== Drosophila melanogaster Tsr1 Pre-rRNA-processing protein TSR1 homolog [Q9VP47] ==

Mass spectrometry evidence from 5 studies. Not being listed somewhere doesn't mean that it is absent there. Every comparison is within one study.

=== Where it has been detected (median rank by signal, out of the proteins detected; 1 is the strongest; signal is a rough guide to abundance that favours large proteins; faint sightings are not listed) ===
  S2R+ cells  #1300 of 4200 (1 study)
  S2 cells  #940 of 1400 (1 study)
  larva  #2600 of 5000 (1 study)
  prepupa  #3400 of 6900 (1 study)

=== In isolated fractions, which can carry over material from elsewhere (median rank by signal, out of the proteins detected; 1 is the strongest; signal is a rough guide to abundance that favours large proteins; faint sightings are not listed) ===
  L2-4 cells, final pellet  #790 of 3300 (1 study)

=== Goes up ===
  RpS3 heterozygous mutant vs wild type — wing imaginal discs of third-instar larvae of Drosophila melanogaster — 1.5× (n=3)